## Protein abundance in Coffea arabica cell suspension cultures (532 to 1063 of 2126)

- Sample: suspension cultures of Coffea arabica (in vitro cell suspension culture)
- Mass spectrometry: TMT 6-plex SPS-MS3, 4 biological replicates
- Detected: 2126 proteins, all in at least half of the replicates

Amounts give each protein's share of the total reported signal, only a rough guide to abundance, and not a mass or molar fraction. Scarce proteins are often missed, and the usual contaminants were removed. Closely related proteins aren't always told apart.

532. CDP03316, Aspartate aminotransferase, cytoplasmic	510 ppm
533. CDO97236, Alpha-L-fucosidase 2	510 ppm
534. CDP03238, Profilin-1	510 ppm
535. CDO99579, Proline iminopeptidase	510 ppm
536. CDP04450	500 ppm
537. CDP06551, Universal stress protein PHOS32	500 ppm
538. CDP18382, Superoxide dismutase	500 ppm
539. CDO98552, Kunitz trypsin inhibitor 5	500 ppm
540. CDP10778, Dirigent protein 11	500 ppm
541. CDO98114	500 ppm
542. CDP08197	490 ppm
543. CDP10935, Aspartic proteinase Asp1	490 ppm
544. CDO97948, IAA-amino acid hydrolase ILR1-like 4	490 ppm
545. CDP14114, Villin-4	490 ppm
546. CDP02499, Triacylglycerol lipase OBL1	490 ppm
547. CDP19260, Protein SGT1 homolog A	490 ppm
548. CDP15319, Eukaryotic initiation factor 4A-III homolog	490 ppm
549. CDP01154, Aminotransferase ALD1 homolog	490 ppm
550. CDP12463, Serine/arginine-rich splicing factor RSZ23	490 ppm
551. CDP02786, T-complex protein 1 subunit epsilon	490 ppm
552. CDP02808	480 ppm
553. CDP13307, 3-oxoacyl-[acyl-carrier-protein] reductase, chloroplastic	480 ppm
554. CDP04477, Fumarylacetoacetase	480 ppm
555. CDP13168, Probable nucleoredoxin 1	480 ppm
556. CDP13255, Proteasome subunit beta type-7-B	480 ppm
557. CDP00161, 2-methylene-furan-3-one reductase	480 ppm
558. CDP05116, Plastidial pyruvate kinase 2	480 ppm
559. CDP00389, Eukaryotic translation initiation factor 5A	480 ppm
560. CDO97194, 40S ribosomal protein S16	480 ppm
561. CDP18233, GTP-binding protein SAR1A	480 ppm
562. CDP11520, Reticuline oxidase	480 ppm
563. CDP08399	470 ppm
564. CDO97200, Polyadenylate-binding protein 2	470 ppm
565. CDP09110, Oligouridylate-binding protein 1A	470 ppm
566. CDP07462, Thioredoxin H-type 1	470 ppm
567. CDO99172	470 ppm
568. CDP10068	470 ppm
569. CDO98675, Pyruvate dehydrogenase E1 component subunit beta-2, mitochondrial	470 ppm
570. CDP05063	460 ppm
571. CDP02830, Eukaryotic translation initiation factor isoform 4G-1	460 ppm
572. CDP10297, Probable aldo-keto reductase 2	460 ppm
573. CDP08239	460 ppm
574. TFT10, 14-3-3 protein 10 from Solanum lycopersicum	460 ppm
575. CDP13863, ATP synthase subunit delta', mitochondrial	460 ppm
576. CDP00355, KH domain-containing protein At4g18375	460 ppm
577. CDP02560, ABC transporter F family member 5	460 ppm
578. CDP08764, 60S ribosomal protein L9	460 ppm
579. CDP20508, Aldehyde dehydrogenase family 7 member B4	460 ppm
580. CDP03694	460 ppm
581. CDP16659, Prohibitin-3, mitochondrial	460 ppm
582. UPTG, Probable UDP-arabinopyranose mutase 1 from Zea mays	460 ppm
583. CDP09524, Cystathionine beta-lyase, chloroplastic	460 ppm
584. CDP04051, 40S ribosomal protein S26-3	450 ppm
585. CDP03757, Uncharacterized protein At1g03900	450 ppm
586. CDO97342	450 ppm
587. CDP11509, NADPH--cytochrome P450 reductase	450 ppm
588. CDP14199	450 ppm
589. CDP03212, Asparagine--tRNA ligase, cytoplasmic 1	450 ppm
590. CDP05480, Probable glucan 1,3-alpha-glucosidase	450 ppm
591. CDP18455	450 ppm
592. CDP06686	440 ppm
593. CDP03995, UDP-glycosyltransferase 74G1	440 ppm
594. CDO97631	440 ppm
595. CDP03824, Monothiol glutaredoxin-S12, chloroplastic	440 ppm
596. CDP13946, Alpha-soluble NSF attachment protein	440 ppm
597. CDP11494, Universal stress protein A-like protein	440 ppm
598. CDP08001	440 ppm
599. CDO99114, Transmembrane emp24 domain-containing protein p24beta3	440 ppm
600. CDO98851, Elongation factor Tu, plastid	440 ppm
601. CDO99412, Dihydroxy-acid dehydratase, chloroplastic	440 ppm
602. CDP07006, Protein argonaute 5	440 ppm
603. CDP00856, Dynamin-2B	440 ppm
604. CDO97818, 25.3 kDa vesicle transport protein	440 ppm
605. CDP13207, Glutamate--glyoxylate aminotransferase 2	440 ppm
606. CDP08773, CAAX prenyl protease 1 homolog	430 ppm
607. CDP16654	430 ppm
608. CDP12786, Anthranilate synthase beta subunit 1, chloroplastic	430 ppm
609. CDP04951, Late embryogenesis abundant protein At5g17165	430 ppm
610. CDP09703, 4-diphosphocytidyl-2-C-methyl-D-erythritol kinase, chloroplastic/chromoplastic	430 ppm
611. CDO98761, ATP-citrate synthase beta chain protein 2	430 ppm
612. CDP12683	430 ppm
613. CDO98607	430 ppm
614. CDP18734	430 ppm
615. CDP08801, Probable glycerol-3-phosphate acyltransferase 8	430 ppm
616. CDP05756	430 ppm
617. CDP09382	430 ppm
618. CDP18792, Aspartate aminotransferase, chloroplastic	430 ppm
619. CDO97622, Stromal 70 kDa heat shock-related protein, chloroplastic	430 ppm
620. CDP14134, Zeatin O-glucosyltransferase	430 ppm
621. CDP13239, Eukaryotic translation initiation factor 4B1	420 ppm
622. CDO98745, Galactokinase	420 ppm
623. CDP02212	420 ppm
624. CDP15929	420 ppm
625. CDP09904, Elongation factor G-1, chloroplastic	420 ppm
626. CDP14332, 3-oxoacyl-[acyl-carrier-protein] reductase, chloroplastic	420 ppm
627. CDP15869, 26S proteasome non-ATPase regulatory subunit 2 homolog A	420 ppm
628. CDP00287	420 ppm
629. CDP12217	420 ppm
630. CDP06868, Secoisolariciresinol dehydrogenase	420 ppm
631. CDP21112	420 ppm
632. CDP13019, 3-O-acetylpapaveroxine carboxylesterase CXE2	420 ppm
633. CDP05193, Tubulin beta-8 chain	420 ppm
634. CDP07619, Acylamino-acid-releasing enzyme	410 ppm
635. CDP05967, 2-methylene-furan-3-one reductase	410 ppm
636. CDP07460, Probable cysteine protease RD21C	410 ppm
637. CDP09397	410 ppm
638. CDP08856, Phosphomannomutase	410 ppm
639. CDP17749, Glutamate--tRNA ligase, cytoplasmic	410 ppm
640. CDP01681, Transmembrane 9 superfamily member 2	410 ppm
641. PAC1, Proteasome subunit alpha type-4 from Petunia hybrida	410 ppm
642. CDP15007	410 ppm
643. CDP10548, Ubiquitin carboxyl-terminal hydrolase 13	410 ppm
644. CAMF1, Calmodulin from Fagus sylvatica	410 ppm
645. CDP11483, Glucose-6-phosphate isomerase 1, chloroplastic	410 ppm
646. CDO97566, UDP-glucose:glycoprotein glucosyltransferase	400 ppm
647. METE, 5-methyltetrahydropteroyltriglutamate--homocysteine methyltransferase from Catharanthus roseus	400 ppm
648. CDP09803, Plant UBX domain-containing protein 9	400 ppm
649. CDP02057	400 ppm
650. CDP07601	400 ppm
651. CDP12166, UDP-glucose 4-epimerase GEPI48	400 ppm
652. CDP02276	400 ppm
653. CDP09373	400 ppm
654. CDP09627, Proteasome subunit beta type-4	400 ppm
655. CDP06109, Probable glutathione S-transferase	400 ppm
656. CDP01928	400 ppm
657. CDO99306, Pre-mRNA-processing factor 19	400 ppm
658. CDP02303, Chaperone protein ClpB3, chloroplastic	400 ppm
659. CDP21399, Coatomer subunit zeta-1	400 ppm
660. RUB1, Ubiquitin-NEDD8-like protein RUB1 from Arabidopsis thaliana	400 ppm
661. CDO98079, N-terminal acetyltransferase A complex auxiliary subunit NAA15	400 ppm
662. CDP06727, Syntaxin-71	400 ppm
663. CDP00069, UDP-glucuronic acid decarboxylase 6	400 ppm
664. CDP17873, Subtilisin-like protease SBT3.17	400 ppm
665. CDP10238	400 ppm
666. CDP08969, Histone H4	400 ppm
667. CDP18248, Lon protease homolog, mitochondrial	390 ppm
668. CDO98335	390 ppm
669. CDP16105	390 ppm
670. CDP02222, 40S ribosomal protein S9-1	390 ppm
671. CDP07308	390 ppm
672. CDP11240	390 ppm
673. CDP15525, Serine--tRNA ligase	390 ppm
674. CDP12496	390 ppm
675. CDP17505, Enoyl-[acyl-carrier-protein] reductase	390 ppm
676. CDO99022	390 ppm
677. CDP20044, Glycine-rich RNA-binding protein 3, mitochondrial	390 ppm
678. CDP02978, 3-oxoacyl-[acyl-carrier-protein] synthase 3 B, chloroplastic	390 ppm
679. CDP01142, Co-chaperone protein p23-1	390 ppm
680. CDP09987	390 ppm
681. CDP20434, 40S ribosomal protein S17	390 ppm
682. CDP01178	390 ppm
683. CDP07633	380 ppm
684. CDP19306	380 ppm
685. CDP16155	380 ppm
686. CDP13492, Uncharacterized protein At2g34160	380 ppm
687. CDO96939, Dirigent protein 21	380 ppm
688. CDP17055	380 ppm
689. CDP09899	380 ppm
690. CDP06650	380 ppm
691. P41380, Eukaryotic initiation factor 4A-3 from Nicotiana plumbaginifolia	380 ppm
692. CDP15078	380 ppm
693. CDP07149, Protein disulfide-isomerase 5-1	380 ppm
694. CDP15015, Malate synthase, glyoxysomal	370 ppm
695. CDP10289, Probable aldo-keto reductase 2	370 ppm
696. CDP06997, UDP-D-apiose/UDP-D-xylose synthase 2	370 ppm
697. CDO99659, Universal stress protein PHOS34	370 ppm
698. CDP00817, Pectinesterase inhibitor 7	370 ppm
699. CDP00063, Enoyl-CoA delta isomerase 1, peroxisomal	370 ppm
700. CDP10931, Mitochondrial import inner membrane translocase subunit Tim9	370 ppm
701. CDP08867	370 ppm
702. ALAAT2, Alanine aminotransferase 2, mitochondrial from Arabidopsis thaliana	370 ppm
703. CDP01424	370 ppm
704. psbA, Photosystem II protein D1 from Coffea arabica	370 ppm
705. CDP14135, Zeatin O-glucosyltransferase	370 ppm
706. CDP11723, Secretory carrier-associated membrane protein 4	370 ppm
707. CDP14599, Caltractin	370 ppm
708. CDP13911, Expansin-A4	370 ppm
709. CDP07376, Synaptotagmin-2	370 ppm
710. TFT4, 14-3-3 protein 4 from Solanum lycopersicum	370 ppm
711. CDP11952	360 ppm
712. CDP02802, Dolichyl-diphosphooligosaccharide--protein glycosyltransferase 48 kDa subunit	360 ppm
713. CDO98947, Probable prolyl 4-hydroxylase 4	360 ppm
714. CDP16695, Mitochondrial import receptor subunit TOM20	360 ppm
715. CDP06387, Vacuolar-sorting receptor 1	360 ppm
716. CDP06601, Protein TIC 62, chloroplastic	360 ppm
717. CDP06203	360 ppm
718. CDO96949, Triosephosphate isomerase, chloroplastic	360 ppm
719. CDP01879, Alpha-mannosidase	360 ppm
720. CDP07647, Uridine 5'-monophosphate synthase	360 ppm
721. CDO98656, 40S ribosomal protein S3a	360 ppm
722. CDP08387, Small nuclear ribonucleoprotein SmD3b	360 ppm
723. CDP03928, NADPH-dependent alkenal/one oxidoreductase, chloroplastic	360 ppm
724. CDP21095, 60S ribosomal protein L30	360 ppm
725. CDO98292	350 ppm
726. CDP02089	350 ppm
727. CDP15112	350 ppm
728. CDP14054, 26S proteasome non-ATPase regulatory subunit 7 homolog A	350 ppm
729. CDO99629	350 ppm
730. CDP05930, Probable bifunctional methylthioribulose-1-phosphate dehydratase/enolase-phosphatase E1 1	350 ppm
731. CDP09262	350 ppm
732. CDP06414	350 ppm
733. CDP20990	350 ppm
734. CDP18953, Acetyl-CoA acetyltransferase, cytosolic 1	350 ppm
735. CDP13320, NADH dehydrogenase [ubiquinone] flavoprotein 1, mitochondrial	350 ppm
736. CDP07526, Glucose-6-phosphate isomerase, cytosolic	350 ppm
737. CDP09514	350 ppm
738. CDP18362, Phenylalanine--tRNA ligase beta subunit, cytoplasmic	350 ppm
739. CDP20333	350 ppm
740. CDP00143	350 ppm
741. CDP01089, Protein PHOSPHATE-INDUCED 1	350 ppm
742. CDP15520, Mitochondrial Rho GTPase 1	350 ppm
743. CDP06805	350 ppm
744. CDP01880, 26S proteasome non-ATPase regulatory subunit 4 homolog	340 ppm
745. CDP14458	340 ppm
746. CDO98014, Malonate--CoA ligase	340 ppm
747. CDP04041, Probable glutathione S-transferase parA	340 ppm
748. CDP18358	340 ppm
749. CDO98831	340 ppm
750. CDP00073, Heat shock cognate 70 kDa protein 2	340 ppm
751. CDP07342, Thioredoxin-like protein CDSP32, chloroplastic	340 ppm
752. CDP03931, Probable glucan endo-1,3-beta-glucosidase A6	340 ppm
753. CDP17063, ATP-dependent Clp protease proteolytic subunit 5, chloroplastic	340 ppm
754. CDP01807, Phosphoserine aminotransferase 1, chloroplastic	340 ppm
755. CDP06904, Uncharacterized protein At2g27730, mitochondrial	340 ppm
756. CDP10447, Zinc finger BED domain-containing protein RICESLEEPER 4	340 ppm
757. CDP15130	340 ppm
758. CDP07497	340 ppm
759. CDO96987, NADH dehydrogenase [ubiquinone] 1 beta subcomplex subunit 9	330 ppm
760. CDP11410, Abscisic stress-ripening protein 1	330 ppm
761. RP-P0, Large ribosomal subunit protein uL10 from Zea mays	330 ppm
762. CDP14606, Sulfite reductase 1 [ferredoxin], chloroplastic	330 ppm
763. CDP13317, Lipoxygenase 6, chloroplastic	330 ppm
764. CDP04175, Calreticulin-3	330 ppm
765. CDP07353	330 ppm
766. CDP02654, Cysteine desulfurase, mitochondrial	330 ppm
767. CDP11973, Uncharacterized acetyltransferase At3g50280	330 ppm
768. CDP16711, Tropinone reductase-like 2	330 ppm
769. CDP09376	330 ppm
770. CDP14410, Heterogeneous nuclear ribonucleoprotein 1	330 ppm
771. CDP00580	330 ppm
772. CDP01771	330 ppm
773. CDP10318, Major allergen Pru ar 1	330 ppm
774. CDP09493	330 ppm
775. CDP11888, UDP-glycosyltransferase 71A16	320 ppm
776. CDP15766, Succinate dehydrogenase [ubiquinone] iron-sulfur subunit 2, mitochondrial	320 ppm
777. CDO97659	320 ppm
778. CDO97205, Uncharacterized protein At4g06744	320 ppm
779. CDP03199	320 ppm
780. CDO97545, Ankyrin repeat domain-containing protein 2B	320 ppm
781. CDO97146	320 ppm
782. CDP17057, Peptidyl-prolyl cis-trans isomerase CYP18-2	320 ppm
783. CDP13669, Uridine kinase-like protein 1, chloroplastic	320 ppm
784. CDP16031, 60S ribosomal protein L27-3	320 ppm
785. CDO97433	320 ppm
786. CDP06438, Ferritin-1, chloroplastic	310 ppm
787. CDP18357, Indole-3-acetic acid-amido synthetase GH3.17	310 ppm
788. CDO98655	310 ppm
789. CDP19127, Ornithine carbamoyltransferase, chloroplastic	310 ppm
790. CDO97766, D-3-phosphoglycerate dehydrogenase 1, chloroplastic	310 ppm
791. CDP08301, Aminopeptidase M1	310 ppm
792. CDP12640, Probable caffeine synthase 4	310 ppm
793. CDP05068, Probable pectinesterase/pectinesterase inhibitor 34	310 ppm
794. CDP02029, Succinate dehydrogenase [ubiquinone] flavoprotein subunit 1, mitochondrial	310 ppm
795. CDP20021, Outer envelope pore protein 16-3, chloroplastic/mitochondrial	310 ppm
796. CDO99530, Eukaryotic translation initiation factor 3 subunit D	310 ppm
797. CDP07557, Anthocyanidin 3-O-glucosyltransferase 5	310 ppm
798. CDP16891	310 ppm
799. CDP05954	310 ppm
800. CDO97909, Chaperonin CPN60-like 2, mitochondrial	310 ppm
801. CDP19641, 18.2 kDa class I heat shock protein	310 ppm
802. CDP16860	310 ppm
803. CDO96991, Fructose-bisphosphate aldolase 2, chloroplastic	310 ppm
804. CDP01743	310 ppm
805. CDP02088, Isocitrate dehydrogenase	310 ppm
806. CDO99064, Probable prefoldin subunit 2	310 ppm
807. CDP01446	310 ppm
808. CDP14907, Germin-like protein 3-6	310 ppm
809. CDP18884	310 ppm
810. CDO99456, 60S ribosomal protein L13a-3	310 ppm
811. CDP08675, Dynamin-related protein 5A	310 ppm
812. VHA-c4, V-type proton ATPase subunit c4 from Arabidopsis thaliana	310 ppm
813. CDP13378	300 ppm
814. CDP09865	300 ppm
815. CDP08669	300 ppm
816. CDP13974	300 ppm
817. CDP17110	300 ppm
818. CDP17645, NADH--cytochrome b5 reductase 1	300 ppm
819. CDP01256, MFP1 attachment factor 1	300 ppm
820. CDP07426, Ultraviolet-B receptor UVR8	300 ppm
821. CDP15639	300 ppm
822. CDP06553, Probable glutathione S-transferase	300 ppm
823. CDP16167	300 ppm
824. CDP07877	300 ppm
825. CDP02505	300 ppm
826. At2g02050, NADH dehydrogenase [ubiquinone] 1 beta subcomplex subunit 7 from Arabidopsis thaliana	300 ppm
827. CDP19594, Serine hydroxymethyltransferase 2, mitochondrial	300 ppm
828. CDP19777, Ubiquitin receptor RAD23d	300 ppm
829. CDP18434	300 ppm
830. CDP04123	300 ppm
831. CDO98094, Molybdate transporter 2	300 ppm
832. CDP13203, AP-1 complex subunit mu-2	300 ppm
833. CDO97339, Probable aldo-keto reductase 1	290 ppm
834. CDP07012, Serine carboxypeptidase-like 51	290 ppm
835. CDP01338, 26S proteasome non-ATPase regulatory subunit 14 homolog	290 ppm
836. CDP18045, Elongation factor 2	290 ppm
837. CDP02195, Hypersensitive-induced response protein 1	290 ppm
838. CDP07417, Filament-like plant protein 4	290 ppm
839. CDP05037, Importin subunit beta-1	290 ppm
840. CDP03683, Probable histone H2A variant 1	290 ppm
841. CDP00938	290 ppm
842. CDO99552, Monothiol glutaredoxin-S17	290 ppm
843. CDP14052, Eukaryotic translation initiation factor 3 subunit F	290 ppm
844. CDP03275, Dolichyl-diphosphooligosaccharide--protein glycosyltransferase subunit STT3A	290 ppm
845. CDP11651	290 ppm
846. CDP21922, 3-isopropylmalate dehydrogenase, chloroplastic	290 ppm
847. CDP03586, Probable plastidic glucose transporter 3	290 ppm
848. CDP02112	290 ppm
849. CDP07111, Aquaporin PIP2-2	290 ppm
850. CDP13779	290 ppm
851. CDP02298, Alpha-1,4 glucan phosphorylase L-1 isozyme, chloroplastic/amyloplastic	290 ppm
852. CDP17754	290 ppm
853. CDP13429	280 ppm
854. CDO98034	280 ppm
855. CDP04172, Peptide chain release factor PrfB1, chloroplastic	280 ppm
856. CDO99956, Ubiquitin carboxyl-terminal hydrolase 12	280 ppm
857. CDO99902, Diphosphomevalonate decarboxylase 2	280 ppm
858. CDO98105, Eukaryotic translation initiation factor 3 subunit I	280 ppm
859. CDO99963	280 ppm
860. CDP07855, UDP-glycosyltransferase 73C3	280 ppm
861. ARF, ADP-ribosylation factor 2 from Oryza sativa	280 ppm
862. CDP04491, Inositol monophosphatase 3	280 ppm
863. CDP12110	280 ppm
864. CDP18326, Delta-aminolevulinic acid dehydratase 1, chloroplastic	280 ppm
865. CDP10783	280 ppm
866. CDO97334, Proline iminopeptidase	280 ppm
867. CDO98027	280 ppm
868. CDP08934, 40S ribosomal protein S23	280 ppm
869. CDP17775, Proteasome subunit beta type-1	280 ppm
870. CDP07584, Exocyst complex component SEC3A	280 ppm
871. CDO99285, Eukaryotic translation initiation factor isoform 4E-2	280 ppm
872. CDP17587	280 ppm
873. accD, Acetyl-coenzyme A carboxylase carboxyl transferase subunit beta, chloroplastic from Coffea arabica	280 ppm
874. CDP02995, Putative glucose-6-phosphate 1-epimerase	280 ppm
875. CDP11801, Peroxidase 3	280 ppm
876. CDP11579, Probable glutathione S-transferase parC	270 ppm
877. CDP09527, Protein STRICTOSIDINE SYNTHASE-LIKE 10	270 ppm
878. CDP12058, Golgin candidate 6	270 ppm
879. CDP01101	270 ppm
880. CDO99545, DNA-directed RNA polymerase II subunit RPB2	270 ppm
881. CDP12896	270 ppm
882. CC-1, Cytochrome c from Oryza sativa	270 ppm
883. CDP11460, Phosphoribosylaminoimidazole-succinocarboxamide synthase, chloroplastic	270 ppm
884. PGM1, Phosphoglucomutase, cytoplasmic from Populus tremula	270 ppm
885. CDP02766	270 ppm
886. CDP04109, Plasma membrane-associated cation-binding protein 1	270 ppm
887. CDP08933	270 ppm
888. CDP07127, Beta-galactosidase 8	270 ppm
889. CDP20574, Protein REDOX 2	270 ppm
890. CDO96936, Glycine-rich protein 2	270 ppm
891. CDP05600	270 ppm
892. CDP04484	270 ppm
893. CDP12588	270 ppm
894. CDP13346, Non-specific lipid transfer protein GPI-anchored 1	270 ppm
895. CDP07527, Glucose-6-phosphate isomerase, cytosolic 1	270 ppm
896. CDP17806	260 ppm
897. CDO98512, Agmatine deiminase	260 ppm
898. CDP19299, Alpha-N-acetylglucosaminidase	260 ppm
899. CDP17112	260 ppm
900. CDP00244, Serine/threonine-protein phosphatase PP2A-2 catalytic subunit	260 ppm
901. CDP11480, 14-3-3 protein 10	260 ppm
902. CDP01094, Phospho-2-dehydro-3-deoxyheptonate aldolase 1, chloroplastic	260 ppm
903. CDP00340	260 ppm
904. CDO99014	260 ppm
905. CDP19352, Nuclear-pore anchor	260 ppm
906. CDO98640	260 ppm
907. CDP10625, Ubiquitin-conjugating enzyme E2 variant 1D	260 ppm
908. CDP03044, Pectinesterase inhibitor 7	260 ppm
909. CDO98184	260 ppm
910. CDP15849	260 ppm
911. CDP02646	260 ppm
912. CDP06317	260 ppm
913. CDP12128, COP1-interactive protein 1	260 ppm
914. CDP01360, Sterol carrier protein 2	260 ppm
915. CDP00645, Cysteine--tRNA ligase 2, cytoplasmic	260 ppm
916. CDP04423	260 ppm
917. CDP12992	260 ppm
918. CDO96921	260 ppm
919. CDP06006, Phosphoenolpyruvate carboxylase	260 ppm
920. CDO96922, L-ascorbate peroxidase 3	260 ppm
921. CDP14232	260 ppm
922. CDP18904, Nitrile-specifier protein 5	260 ppm
923. CDP06132	260 ppm
924. CDP09740, Glutamate--cysteine ligase, chloroplastic	260 ppm
925. CDP14952, ATP-dependent Clp protease proteolytic subunit 4, chloroplastic	260 ppm
926. CDP06656, Diaminopimelate epimerase, chloroplastic	250 ppm
927. CDP00596	250 ppm
928. CDO97632, Ras-related protein RABD1	250 ppm
929. CDP21592, DNA damage-binding protein 1	250 ppm
930. CDP18893, Phenylacetaldehyde reductase	250 ppm
931. CDP16546, Histidinol dehydrogenase, chloroplastic	250 ppm
932. CDP05796	250 ppm
933. CDP12197, ABC transporter F family member 3	250 ppm
934. CDP04540	250 ppm
935. CDO98975	250 ppm
936. CDP14701, Tetrahydrocannabinolic acid synthase	250 ppm
937. CDP12237, Probable inactive purple acid phosphatase 27	250 ppm
938. CDP08336	250 ppm
939. CDP19847, Glutamate dehydrogenase A	250 ppm
940. CDO97253, 3-oxo-Delta(4,5)-steroid 5-beta-reductase	250 ppm
941. CDO97707, Arginase 1, mitochondrial	250 ppm
942. CDP14148, Putative calcium-transporting ATPase 11, plasma membrane-type	250 ppm
943. CDP01209, Adenine phosphoribosyltransferase 1, chloroplastic	250 ppm
944. CDP00490	250 ppm
945. CDO97944, 60S ribosomal protein L28-1	250 ppm
946. CDP07305, Alcohol dehydrogenase-like 7	250 ppm
947. CDP04933, 26S proteasome regulatory subunit 6A homolog	250 ppm
948. O82147, Spermidine synthase from Coffea arabica	250 ppm
949. CDO98031, Protein disulfide isomerase-like 1-6	250 ppm
950. CDP15200, ATP-citrate synthase alpha chain protein 2	250 ppm
951. CDP09938	250 ppm
952. CDP14036	240 ppm
953. CDP08269, UDP-sulfoquinovose synthase, chloroplastic	240 ppm
954. CDP00719, Vacuolar-sorting protein BRO1	240 ppm
955. CDP01620	240 ppm
956. CDP05845, Ubiquitin carboxyl-terminal hydrolase 14	240 ppm
957. CDP07235	240 ppm
958. CDP20787, Glycine-rich protein DC7.1	240 ppm
959. CDP16026, Cytochrome P450 97B2, chloroplastic	240 ppm
960. CDP15807	240 ppm
961. CDP11305, Small ubiquitin-related modifier 1	240 ppm
962. CDP15780, Probable inactive purple acid phosphatase 27	240 ppm
963. CDP14259	240 ppm
964. CDP04260, Protein ILITYHIA	240 ppm
965. CDP12073, 2-C-methyl-D-erythritol 2,4-cyclodiphosphate synthase, chloroplastic	240 ppm
966. CDP17189	240 ppm
967. CDP09783, Elicitor-responsive protein 3	240 ppm
968. CDP04197, Probable eukaryotic translation initiation factor 5-1	240 ppm
969. CDP07050	240 ppm
970. CDO98274, U2 small nuclear ribonucleoprotein A'	240 ppm
971. CDP03195	240 ppm
972. CDP19301, Phenylacetaldehyde reductase	240 ppm
973. CDP05304, Probable calcium-binding protein CML13	230 ppm
974. CDP03347, Aldehyde dehydrogenase family 2 member C4	230 ppm
975. CDP00030	230 ppm
976. CDP10970	230 ppm
977. CDP19334, Cinnamoyl-CoA reductase 1	230 ppm
978. CDO99712, Thiamine thiazole synthase 2, chloroplastic	230 ppm
979. CDP07054	230 ppm
980. CDP10985	230 ppm
981. CDP02681	230 ppm
982. CDP00192	230 ppm
983. CDP02507	230 ppm
984. CDP00913	230 ppm
985. CDP05748, Polyadenylate-binding protein RBP45	230 ppm
986. CDP17953	230 ppm
987. CDO99115, Stem-specific protein TSJT1	230 ppm
988. CDP03689	230 ppm
989. P00066, Cytochrome c from Nigella damascena	230 ppm
990. CDP19676, Calcium-dependent protein kinase SK5	230 ppm
991. CDP01169, Phosphopantothenate--cysteine ligase 2	230 ppm
992. CDO97866, Phospholipid:diacylglycerol acyltransferase 1	230 ppm
993. CDP03057	230 ppm
994. CDP08846	230 ppm
995. CDO99275, Cyanate hydratase	230 ppm
996. CDO96977, Amidophosphoribosyltransferase 2, chloroplastic	230 ppm
997. CDP02389	230 ppm
998. CDP17016, Nitrogen regulatory protein P-II homolog	230 ppm
999. CDO99714, Probable dolichyl-diphosphooligosaccharide--protein glycosyltransferase subunit 3B	230 ppm
1000. PAF1, Proteasome subunit alpha type-1-A from Arabidopsis thaliana	230 ppm
1001. CDP04465, Short-chain dehydrogenase/reductase SDRA	230 ppm
1002. CDP09126, 17.5 kDa class I heat shock protein	220 ppm
1003. CDP11390, Fructose-1,6-bisphosphatase, cytosolic	220 ppm
1004. CDP02820, Splicing factor U2af large subunit B	220 ppm
1005. CDP02011, Cell division control protein 48 homolog D	220 ppm
1006. CDP19826	220 ppm
1007. CDP15510, Long chain acyl-CoA synthetase 7, peroxisomal	220 ppm
1008. CDP06001	220 ppm
1009. O81983, Serine--tRNA ligase from Helianthus annuus	220 ppm
1010. CDP16337, Nascent polypeptide-associated complex subunit alpha-like protein	220 ppm
1011. CDP10906, Long chain acyl-CoA synthetase 7, peroxisomal	220 ppm
1012. CDP08841	220 ppm
1013. CDO99815, Malate dehydrogenase	220 ppm
1014. CDP01064, 14-3-3 protein 7	220 ppm
1015. CDP09141	220 ppm
1016. CDP03934, Peptidyl-prolyl cis-trans isomerase FKBP15-1	220 ppm
1017. CDP17069	220 ppm
1018. CDP02247, KH domain-containing protein HEN4	220 ppm
1019. CDP00140, Mannose-1-phosphate guanylyltransferase 1	220 ppm
1020. CDP06645	220 ppm
1021. CDP02079	220 ppm
1022. CDP04145, V-type proton ATPase subunit H	220 ppm
1023. CDP00642, Glutamine--tRNA ligase	220 ppm
1024. CDP05811, Probable histone H2A.1	220 ppm
1025. CDP13337, REF/SRPP-like protein At1g67360	220 ppm
1026. CDO99280	220 ppm
1027. CDP14927	220 ppm
1028. CDP07208, ABC transporter E family member 2	220 ppm
1029. CDP07763	220 ppm
1030. CDP04827, Pleiotropic drug resistance protein 1	220 ppm
1031. RPL30, Large ribosomal subunit protein eL30 from Zea mays	220 ppm
1032. CDP01751, Thioredoxin reductase 2	220 ppm
1033. CDP19477, Trans-cinnamate 4-monooxygenase	220 ppm
1034. CDP18534, Binding partner of ACD11 1	220 ppm
1035. CDP16507, Protein TIC 40, chloroplastic	220 ppm
1036. CDO98052	220 ppm
1037. CDP16100	220 ppm
1038. CDP09157, Beta-xylosidase/alpha-L-arabinofuranosidase 2	220 ppm
1039. CDP02788, 14-3-3-like protein GF14-C	210 ppm
1040. CDP20217	210 ppm
1041. CDP20511, Subtilisin-like protease SBT1.4	210 ppm
1042. CDP22170	210 ppm
1043. CDP02689	210 ppm
1044. CDO97057, Cyclase-associated protein 1	210 ppm
1045. CDO97872, Threonine synthase 1, chloroplastic	210 ppm
1046. CDP04772, Translocase of chloroplast 159, chloroplastic	210 ppm
1047. CDP09747, Probable phospholipid hydroperoxide glutathione peroxidase	210 ppm
1048. CDP00162, Carbonic anhydrase, chloroplastic	210 ppm
1049. CDO99637, External alternative NAD(P)H-ubiquinone oxidoreductase B2, mitochondrial	210 ppm
1050. CDP07999, D-3-phosphoglycerate dehydrogenase 1, chloroplastic	210 ppm
1051. CDP13158, WEB family protein At5g16730, chloroplastic	210 ppm
1052. CDP05604	210 ppm
1053. CDP15004, 4-coumarate--CoA ligase-like 9	210 ppm
1054. CDP07872	210 ppm
1055. CDP16732	210 ppm
1056. CDP18650, Calcium-dependent protein kinase 32	210 ppm
1057. CDP12253	210 ppm
1058. CDP01464	210 ppm
1059. CDP15321	210 ppm
1060. CDP21533	210 ppm
1061. CDP15196, S-adenosylmethionine synthase 3	210 ppm
1062. atpF, ATP synthase subunit b, chloroplastic from Coffea arabica	210 ppm
1063. CDP00952	210 ppm